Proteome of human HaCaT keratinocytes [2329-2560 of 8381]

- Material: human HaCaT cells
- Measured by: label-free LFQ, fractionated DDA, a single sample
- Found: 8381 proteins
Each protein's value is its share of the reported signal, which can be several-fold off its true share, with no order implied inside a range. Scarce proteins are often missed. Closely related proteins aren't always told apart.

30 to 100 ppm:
- Golgin subfamily A member 5 (A8KAL2)
- Protein AATF (AATF) [Q9NY61]
- Acyl-coenzyme A thioesterase 11 (ACOT11) [Q8WXI4]
- Acireductone dioxygenase (ADI1) [Q9BV57]
- Protein argonaute-2 (AGO2) [Q9UKV8]
- Anaphase-promoting complex subunit 1 (ANAPC1) [Q9H1A4]
- Anaphase-promoting complex subunit 7 (ANAPC7) [Q9UJX3]
- Rabankyrin-5 (ANKFY1) [Q9P2R3]
- Ankyrin repeat and LEM domain-containing protein 2 (ANKLE2) [Q86XL3]
- AP-3 complex subunit mu-1 (AP3M1) [Q9Y2T2]
- Rho GTPase-activating protein 35 (ARHGAP35) [Q9NRY4]
- E3 ubiquitin-protein ligase ARIH1 (ARIH1) [Q9Y4X5]
- Ubiquitin-like-conjugating enzyme ATG3 (ATG3) [Q9NT62]
- Plasma membrane calcium-transporting ATPase 4 (ATP2B4) [P23634]
- 60 kDa heat shock protein, mitochondrial (B7Z532)
- Lys-63-specific deubiquitinase BRCC36 (BRCC3) [P46736]
- Bromodomain-containing protein 2 (BRD2) [P25440]
- Mitotic checkpoint serine/threonine-protein kinase BUB1 beta (BUB1B) [O60566]
- Probable cysteine--tRNA ligase, mitochondrial (CARS2) [Q9HA77]
- Chromobox protein homolog 1 (CBX1) [P83916]
- Coiled-coil domain-containing protein 22 (CCDC22) [O60826]
- CD2 antigen cytoplasmic tail-binding protein 2 (CD2BP2) [O95400]
- Leukocyte surface antigen CD47 (CD47) [Q08722]
- CD63 antigen (CD63) [P08962]
- Translation initiation factor eIF2 assembly protein (CDC123) [O75794]
- Cyclin-dependent kinase 6 (CDK6) [Q00534]
- Ceramide synthase 2 (CERS2) [Q96G23]
- Chromosome alignment-maintaining phosphoprotein 1 (CHAMP1) [Q96JM3]
- Chromodomain-helicase-DNA-binding protein 1 (CHD1) [O14646]
- Chromodomain-helicase-DNA-binding protein 8 (CHD8) [Q9HCK8]
- Charged multivesicular body protein 4a (CHMP4A) [Q9BY43]
- Chromosome transmission fidelity protein 18 homolog (CHTF18) [Q8WVB6]
- CDGSH iron-sulfur domain-containing protein 2 (CISD2) [Q8N5K1]
- ATP-dependent Clp protease proteolytic subunit, mitochondrial (CLPP) [Q16740]
- Conserved oligomeric Golgi complex subunit 2 (COG2) [Q14746]
- Coronin-7 (CORO7) [P57737]
- C-terminal-binding protein 2 (CTBP2) [P56545]
- Lanosterol 14-alpha demethylase (CYP51A1) [Q16850]
- DDB1- and CUL4-associated factor 7 (DCAF7) [P61962]
- Probable ATP-dependent RNA helicase DDX10 (DDX10) [Q13206]
- Probable ATP-dependent RNA helicase DDX20 (DDX20) [Q9UHI6]
- ATP-dependent DNA helicase DDX31 (DDX31) [Q9H8H2]
- Deoxyribose-phosphate aldolase (DERA) [Q9Y315]
- Dihydroorotate dehydrogenase (quinone), mitochondrial (DHODH) [Q02127]
- ATP-dependent RNA helicase DHX8 (DHX8) [Q14562]
- Protein diaphanous homolog 2 (DIAPH2) [O60879]
- Dimethyladenosine transferase (DIMT1) [Q9UNQ2]
- DIS3-like exonuclease 2 (DIS3L2) [Q8IYB7]
- Disks large-associated protein 5 (DLGAP5) [Q15398]
- E3 ubiquitin-protein ligase DTX3L (DTX3L) [Q8TDB6]
- Translation initiation factor eIF2B subunit beta (EIF2B2) [P49770]
- Eukaryotic translation initiation factor 4 gamma 3 (EIF4G3) [A0A0U1RQK7]
- Elongator complex protein 2 (ELP2) [Q6IA86]
- Endoplasmic reticulum membrane protein complex subunit 7 (EMC7) [Q9NPA0]
- Erbin (ERBIN) [Q96RT1]
- ELKS/Rab6-interacting/CAST family member 1 (ERC1) [Q8IUD2]
- Endoplasmic reticulum-Golgi intermediate compartment protein 1 (ERGIC1) [Q969X5]
- Endoplasmic reticulum metallopeptidase 1 (ERMP1) [Q7Z2K6]
- Exosome complex component MTR3 (EXOSC6) [Q5RKV6]
- Protocadherin Fat 2 (FAT2) [Q9NYQ8]
- RNA 2'-O-methyltransferase FBLL1 (FBLL1) [A6NHQ2]
- Ferrochelatase, mitochondrial (FECH) [P22830]
- RNA-binding protein FXR2 (FXR2) [P51116]
- Cyclin-G-associated kinase (GAK) [O14976]
- N-acetylgalactosaminyltransferase 7 (GALNT7) [Q86SF2]
- Glycine cleavage system H protein, mitochondrial (GCSH) [P23434]
- Mannose-1-phosphate guanylyltransferase catalytic subunit beta (GMPPB) [Q9Y5P6]
- Golgi membrane protein 1 (GOLM1) [Q8NBJ4]
- Haloacid dehalogenase-like hydrolase domain-containing protein 3 (HDHD3) [Q9BSH5]
- E3 ubiquitin-protein ligase HERC2 (HERC2) [O95714]
- Protein HEXIM1 (HEXIM1) [O94992]
- 4-hydroxyphenylpyruvate dioxygenase-like protein (HPDL) [Q96IR7]
- Antiviral innate immune response effector IFIT1 (IFIT1) [P09914]
- Interferon-induced transmembrane protein 3 (IFITM3) [Q01628]
- Interleukin-17 receptor A (IL17RA) [Q96F46]
- Interleukin-1 receptor antagonist protein (IL1RN) [P18510]
- Integrator complex subunit 1 (INTS1) [Q8N201]
- Importin-8 (IPO8) [O15397]
- Isochorismatase domain-containing protein 1 (ISOC1) [Q96CN7]
- Integrin alpha-V (ITGAV) [P06756]
- Influenza virus NS1A-binding protein (IVNS1ABP) [Q9Y6Y0]
- Sickle tail protein homolog (KIAA1217) [Q5T5P2]
- Kinesin-like protein KIF20B (KIF20B) [Q96Q89]
- Kinesin-like protein KIFC1 (KIFC1) [Q9BW19]
- Histone-lysine N-methyltransferase 2A (KMT2A) [Q03164]
- Outer kinetochore KNL1 complex subunit KNL1 (KNL1) [Q8NG31]
- Lysine-rich nucleolar protein 1 (KNOP1) [Q1ED39]
- Importin subunit alpha-7 (KPNA6) [O60684]
- Laminin subunit alpha-5 (LAMA5) [O15230]
- Laminin subunit gamma-2 (LAMC2) [Q13753]
- Lysosome-associated membrane glycoprotein 2 (LAMP2) [P13473]
- Glutathione S-transferase LANCL1 (LANCL1) [O43813]
- LanC-like protein 2 (LANCL2) [Q9NS86]
- Lysocardiolipin acyltransferase 1 (LCLAT1) [Q6UWP7]
- RNA polymerase-associated protein LEO1 (LEO1) [Q8WVC0]
- Endoplasmic reticulum junction formation protein lunapark (LNPK) [Q9C0E8]
- LRRC16A protein (LRRC16A) [B2RTQ5]
- Volume-regulated anion channel subunit LRRC8A (LRRC8A) [Q8IWT6]
- U6 snRNA-associated Sm-like protein LSm2 (LSM2) [Q9Y333]
- Mitotic spindle assembly checkpoint protein MAD1 (MAD1L1) [Q9Y6D9]
- MAPK-interacting and spindle-stabilizing protein-like (MAPK1IP1L) [Q8NDC0]
- Calcium uniporter protein, mitochondrial (MCU) [Q8NE86]
- Glutathione S-transferase 3, mitochondrial (MGST3) [O14880]
- Melanoma inhibitory activity protein 2 (MIA2) [Q96PC5]
- Corrinoid adenosyltransferase MMAB (MMAB) [Q96EY8]
- 3-mercaptopyruvate sulfurtransferase (MPST) [P25325]
- Large ribosomal subunit protein uL11m (MRPL11) [Q9Y3B7]
- Large ribosomal subunit protein uL4m (MRPL4) [Q9BYD3]
- Large ribosomal subunit protein mL50 (MRPL50) [Q8N5N7]
- Small ribosomal subunit protein uS2m (MRPS2) [Q9Y399]
- Small ribosomal subunit protein mS31 (MRPS31) [Q92665]
- Metaxin-2 (MTX2) [O75431]
- Mevalonate kinase (MVK) [Q03426]
- Unconventional myosin-Id (MYO1D) [O94832]
- N-alpha-acetyltransferase 25, NatB auxiliary subunit (NAA25) [Q14CX7]
- Nicastrin (NCSTN) [Q92542]
- NADH dehydrogenase [ubiquinone] 1 alpha subcomplex subunit 6 (NDUFA6) [P56556]
- NADH dehydrogenase [ubiquinone] iron-sulfur protein 5 (NDUFS5) [O43920]
- NADH dehydrogenase [ubiquinone] iron-sulfur protein 6, mitochondrial (NDUFS6) [O75380]
- NADH dehydrogenase [ubiquinone] flavoprotein 2, mitochondrial (NDUFV2) [P19404]
- E3 ubiquitin-protein ligase NEDD4-like (NEDD4L) [Q96PU5]
- Negative elongation factor A (NELFA) [Q9H3P2]
- Neudesin (NENF) [Q9UMX5]
- Nuclear factor NF-kappa-B p100 subunit (NFKB2) [Q00653]
- Cysteine desulfurase (NFS1) [Q9Y697]
- NIF3-like protein 1 (NIF3L1) [Q9GZT8]
- 60S ribosomal export protein NMD3 (NMD3) [Q96D46]
- Nucleolar protein 8 (NOL8) [Q76FK4]
- Nucleolar protein 9 (NOP9) [Q86U38]
- Nuclear receptor-binding protein (NRBP1) [Q9UHY1]
- NudC domain-containing protein 2 (NUDCD2) [Q8WVJ2]
- Oxidized purine nucleoside triphosphate hydrolase (NUDT1) [P36639]
- Nucleoporin NUP35 (NUP35) [Q8NFH5]
- Oxysterol-binding protein-related protein 8 (OSBPL8) [Q9BZF1]
- Protein PAXX (PAXX) [Q9BUH6]
- Programmed cell death protein 4 (PDCD4) [Q53EL6]
- Xaa-Pro dipeptidase (PEPD) [P12955]
- PH-interacting protein (PHIP) [Q8WWQ0]
- GPI-anchor transamidase component PIGS (PIGS) [Q96S52]
- Phosphoinositide 3-kinase regulatory subunit 4 (PIK3R4) [Q99570]
- Phosphatidylinositol 5-phosphate 4-kinase type-2 gamma (PIP4K2C) [Q8TBX8]
- PITH domain-containing protein 1 (PITHD1) [Q9GZP4]
- DNA polymerase alpha subunit B (POLA2) [Q14181]
- Serum paraoxonase/arylesterase 2 (PON2) [Q15165]
- Phosphopantothenate--cysteine ligase (PPCS) [Q9HAB8]
- Protein phosphatase 1A (PPM1A) [P35813]
- Serine/threonine-protein phosphatase PP1-gamma catalytic subunit (PPP1CC) [P36873]
- Serine/threonine-protein phosphatase 2A 65 kDa regulatory subunit A beta isoform (PPP2R1B) [P30154]
- cAMP-dependent protein kinase catalytic subunit beta (PRKACB) [P22694]
- Protein kinase C (PRKCI) [B5BUK7]
- Serine/threonine-protein kinase PRP4 homolog (PRP4K) [Q13523]
- U4/U6 small nuclear ribonucleoprotein Prp31 (PRPF31) [Q8WWY3]
- Pre-mRNA-splicing factor 38A (PRPF38A) [Q8NAV1]
- Phosphoribosyl pyrophosphate synthase-associated protein 2 (PRPSAP2) [O60256]
- PC4 and SFRS1-interacting protein (PSIP1) [O75475]
- Focal adhesion kinase 1 (PTK2) [Q05397]
- Parathymosin (PTMS) [P20962]
- Tyrosine-protein phosphatase non-receptor type 6 (PTPN6) [P29350]
- Transcriptional regulator protein Pur-beta (PURB) [Q96QR8]
- Pyrroline-5-carboxylate reductase 2 (PYCR2) [Q96C36]
- Partner of Y14 and mago (PYM1) [Q9BRP8]
- KH domain-containing RNA-binding protein QKI (QKI) [Q96PU8]
- Ras-related protein Rab-32 (RAB32) [Q13637]
- Ras-related protein Rab-8A (RAB8A) [P61006]
- Retinoblastoma-associated protein (RB1) [P06400]
- RAB11-binding protein RELCH (RELCH) [Q9P260]
- All-trans-retinol 13,14-reductase (RETSAT) [Q6NUM9]
- Oligoribonuclease, mitochondrial (REXO2) [H0YG54]
- RNA exonuclease 4 (REXO4) [Q9GZR2]
- GTP-binding protein Rheb (RHEB) [Q15382]
- Ribosomal oxygenase 2 (RIOX2) [Q8IUF8]
- Ribonuclease H2 subunit A (RNASEH2A) [O75792]
- Regulation of nuclear pre-mRNA domain-containing protein 2 (RPRD2) [Q5VT52]
- Ribosomal RNA-processing protein 7 homolog A (RRP7A) [Q9Y3A4]
- RUN and FYVE domain-containing protein 1 (RUFY1) [Q96T51]
- Runt-related transcription factor 1 (RUNX1) [Q01196]
- Retinoic acid receptor RXR-alpha (RXRA) [P19793]
- Scaffold attachment factor B2 (SAFB2) [Q14151]
- Histone deacetylase complex subunit SAP18 (SAP18) [O00422]
- Protein transport protein Sec24B (SEC24B) [O95487]
- Neuronal-specific septin-3 (SEPTIN3) [Q9UH03]
- SERPINB3 [Q5K684]
- SHC-transforming protein 1 (SHC1) [P29353]
- SHC SH2 domain-binding protein 1 (SHCBP1) [Q8NEM2]
- Electrogenic aspartate/glutamate antiporter SLC25A12, mitochondrial (SLC25A12) [O75746]
- SWI/SNF-related matrix-associated actin-dependent regulator of chromatin subfamily E member 1 (SMARCE1) [Q969G3]
- Survival of motor neuron-related-splicing factor 30 (SMNDC1) [O75940]
- Sorting nexin-27 (SNX27) [Q96L92]
- Vinexin (SORBS3) [O60504]
- Sperm-associated antigen 5 (SPAG5) [Q96R06]
- Signal peptidase complex subunit 3 (SPCS3) [P61009]
- Cytospin-B (SPECC1) [Q5M775]
- Cytospin-A (SPECC1L) [Q69YQ0]
- Steroid receptor RNA activator 1 (SRA1) [Q9HD15]
- Serine/threonine-protein kinase 10 (STK10) [O94804]
- Striatin-3 (STRN3) [Q13033]
- Dolichyl-diphosphooligosaccharide--protein glycosyltransferase subunit STT3B (STT3B) [Q8TCJ2]
- Syntaxin-binding protein 3 (STXBP3) [O00186]
- Synaptogyrin-2 (SYNGR2) [O43760]
- Serine/threonine-protein kinase TAO3 (TAOK3) [Q9H2K8]
- Tapasin (TAPBP) [O15533]
- Deoxyribonuclease TATDN1 (TATDN1) [Q6P1N9]
- Telomeric repeat-binding factor 2-interacting protein 1 (TERF2IP) [Q9NYB0]
- Tuftelin-interacting protein 11 (TFIP11) [Q9UBB9]
- Mitochondrial import inner membrane translocase subunit Tim9 (TIMM9) [Q9Y5J7]
- Transmembrane emp24 domain-containing protein 5 (TMED5) [Q9Y3A6]
- Tumor necrosis factor alpha-induced protein 2 (TNFAIP2) [Q03169]
- Thiopurine S-methyltransferase (TPMT) [P51580]
- Transformer-2 protein homolog alpha (TRA2A) [Q13595]
- TNF receptor-associated factor 2 (TRAF2) [Q12933]
- Telomerase RNA component interacting RNase (TRIR) [Q9BQ61]
- tRNA (guanine(26)-N(2))-dimethyltransferase (TRMT1) [Q9NXH9]
- Transformation/transcription domain associated protein (TRRAP) [F2Z2U4]
- Tumor susceptibility gene 101 protein (TSG101) [Q99816]
- Tubulin beta-6 chain (TUBB6) [Q9BUF5]
- Ubiquitin-protein ligase E3A (UBE3A) [Q05086]
- Ubiquitin conjugation factor E4 A (UBE4A) [Q14139]
- UBX domain-containing protein 7 (UBXN7) [O94888]
- Ubiquitin carboxyl-terminal hydrolase 8 (USP8) [P40818]
- U3 small nucleolar RNA-associated protein 6 homolog (UTP6) [Q9NYH9]
- Deubiquitinating protein VCPIP1 (VCPIP1) [Q96JH7]
- Vacuolar ATPase assembly protein VMA12 (VMA12) [Q8N511]
- Vacuolar protein sorting-associated protein 33A (VPS33A) [Q96AX1]
- Vacuolar protein sorting-associated protein 45 (VPS45) [Q9NRW7]
- Vacuolar protein sorting-associated protein 4A (VPS4A) [Q9UN37]
- Wings apart-like protein homolog (WAPL) [Q7Z5K2]
- pre-mRNA 3' end processing protein WDR33 (WDR33) [Q9C0J8]
- WD repeat-containing protein 75 (WDR75) [Q8IWA0]
- Serine/threonine-protein kinase WNK1 (WNK1) [Q9H4A3]
- Tyrosine-protein kinase Yes (YES1) [P07947]
- ATP-dependent zinc metalloprotease YME1L1 (YME1L1) [Q96TA2]
- Zinc finger CCCH domain-containing protein 4 (ZC3H4) [Q9UPT8]